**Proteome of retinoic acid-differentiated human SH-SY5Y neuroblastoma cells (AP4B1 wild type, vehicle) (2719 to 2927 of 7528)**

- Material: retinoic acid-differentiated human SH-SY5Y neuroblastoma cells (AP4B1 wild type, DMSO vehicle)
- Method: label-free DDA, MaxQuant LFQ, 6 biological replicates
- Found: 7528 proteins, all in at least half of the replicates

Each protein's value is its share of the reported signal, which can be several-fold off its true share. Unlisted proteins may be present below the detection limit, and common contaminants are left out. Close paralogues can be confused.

PPP1R2/PPP1R2B: 43 ppm; SH3BGRL2: 43 ppm; OCIAD1: 43 ppm; SCAF8: 43 ppm; FMR1: 43 ppm; MAPK8: 43 ppm; THOC7: 43 ppm; TMEM14C: 43 ppm; MED17: 43 ppm; STX7: 43 ppm; ERC1: 43 ppm; PDLIM7: 43 ppm; SNX7: 43 ppm; RAP2C: 43 ppm; MRPL3: 43 ppm; SLK: 43 ppm; PCCB: 43 ppm; LGMN: 43 ppm.
POLR1C: 43 ppm; NDUFS5: 43 ppm; ISL1: 43 ppm; EXOSC2: 42 ppm; NAPG: 42 ppm; GNE: 42 ppm; PRRC2B: 42 ppm; SRBD1: 42 ppm; SHD: 42 ppm; ENC1: 42 ppm; SNAP91: 42 ppm; SREK1: 42 ppm; MRPL38: 42 ppm; THUMPD3: 42 ppm; GNA11: 42 ppm; DPAGT1: 42 ppm; DDX50: 42 ppm; TRRAP: 42 ppm.
LIG3: 42 ppm; ALDH6A1: 42 ppm; WDR3: 42 ppm; PIAS2: 42 ppm; CBR3: 42 ppm; AHCTF1: 42 ppm; ARHGEF1: 42 ppm; DDC: 42 ppm; AIP: 42 ppm; EXOSC4: 42 ppm; PXDN: 42 ppm; VPS51: 42 ppm; NUP188: 42 ppm; ANKRD44: 42 ppm; NIF3L1: 42 ppm; ABHD11: 42 ppm; P3H1: 42 ppm; PCM1: 42 ppm.
MRPL44: 42 ppm; RBM12B: 42 ppm; KIF26B: 42 ppm; DNAAF5: 42 ppm; EXOC2: 42 ppm; GALM: 42 ppm; STK26: 42 ppm; MAPK8IP1: 42 ppm; RNF213: 41 ppm; FRG1: 41 ppm; QTRT1: 41 ppm; MOB2: 41 ppm; NOP9: 41 ppm; PKN2: 41 ppm; DCUN1D5: 41 ppm; BOP1: 41 ppm; TM9SF4: 41 ppm; DDX41: 41 ppm.
ASF1A: 41 ppm; ACO1: 41 ppm; ZCCHC8: 41 ppm; TRIP12: 41 ppm; TRIO: 41 ppm; TMTC3: 41 ppm; TBC1D24: 41 ppm; ADSL: 41 ppm; BCAP29: 41 ppm; PNPT1: 41 ppm; PCID2: 41 ppm; ANXA4: 41 ppm; TOR1A: 41 ppm; HMOX2: 41 ppm; FAM13A: 41 ppm; RCL1: 41 ppm; RBMS1: 41 ppm; MCCC2: 41 ppm.
GTF3C5: 41 ppm; STX18: 41 ppm; VCAN: 41 ppm; PRKRIP1: 41 ppm; PPP1R21: 41 ppm; ARFIP1: 41 ppm; HECTD1: 41 ppm; GDPD1: 41 ppm; PTPN23: 41 ppm; GALK1: 41 ppm; NUFIP2: 41 ppm; FAM118B: 41 ppm; HEATR5B: 41 ppm; SV2A: 41 ppm; AKAP8: 40 ppm; MARK2: 40 ppm; USP22: 40 ppm; MOV10: 40 ppm.
SCD5: 40 ppm; ACTL6B: 40 ppm; TRMT6: 40 ppm; ME1: 40 ppm; PRRC2A: 40 ppm; SPTLC2: 40 ppm; MRPL16: 40 ppm; EXOSC6: 40 ppm; SAAL1: 40 ppm; DHX36: 40 ppm; TACC3: 40 ppm; LCMT1: 40 ppm; FAF1: 40 ppm; PARN: 40 ppm; CHMP7: 40 ppm; STX5: 40 ppm; CIAO1: 40 ppm; MKI67: 40 ppm.
RBM27: 40 ppm; GOLPH3: 40 ppm; BACC1: 40 ppm; RAB3GAP2: 40 ppm; POGLUT3: 40 ppm; NELFA: 40 ppm; GEMIN7: 40 ppm; VPS52: 40 ppm; CCZ1/CCZ1B: 40 ppm; UBR7: 40 ppm; RPP30: 40 ppm; ANKRD28: 40 ppm; POLR1G: 40 ppm; RAB39A: 40 ppm; STRA6: 40 ppm; MRPL45: 40 ppm; MYLK: 40 ppm; GCC2: 40 ppm.
CKAP2: 40 ppm; GOSR2: 40 ppm; MRPS31: 40 ppm; DNASE2: 40 ppm; SCAMP4: 40 ppm; SLC44A2: 40 ppm; TGOLN2: 40 ppm; GOLGA2: 40 ppm; PWP1: 40 ppm; LIG1: 40 ppm; HBS1L: 40 ppm; APPL1: 40 ppm; DHFR: 40 ppm; SH3BP1: 40 ppm; TGIF2LX/TGIF2LY: 40 ppm; POLR2J/POLR2J3: 40 ppm; HMGCL: 40 ppm; RRAGA: 40 ppm.
GMPPB: 39 ppm; EXOSC9: 39 ppm; NAT14: 39 ppm; PRKAB1: 39 ppm; CREB1: 39 ppm; VPS45: 39 ppm; NCDN: 39 ppm; BLM: 39 ppm; ANKZF1: 39 ppm; SEC24B: 39 ppm; GNG12: 39 ppm; ARL2: 39 ppm; ZNF740: 39 ppm; BAG2: 39 ppm; CHD1L: 39 ppm; POM121C: 39 ppm; PBK: 39 ppm; NUP35: 39 ppm.
ACAA1: 39 ppm; SMAD4: 39 ppm; MBD1: 39 ppm; HEATR6: 39 ppm; WASHC2A: 39 ppm; LTO1: 39 ppm; KDELR1: 39 ppm; SMIM20: 39 ppm; KIF13B: 39 ppm; VPS33A: 39 ppm; CISD1: 39 ppm; AASDHPPT: 39 ppm; PHKB: 39 ppm; EIPR1: 39 ppm; CERS6: 39 ppm; ALG2: 39 ppm; EXTL2: 39 ppm; ZC3H14: 39 ppm.
DNAJC2: 39 ppm; PLGRKT: 39 ppm; VPS18: 39 ppm; PIGS: 39 ppm; GEMIN5: 39 ppm; VPS53: 39 ppm; PIP4P1: 39 ppm; KMT2A: 39 ppm; ZMAT2: 39 ppm; AAK1: 39 ppm; VPS4A: 39 ppm.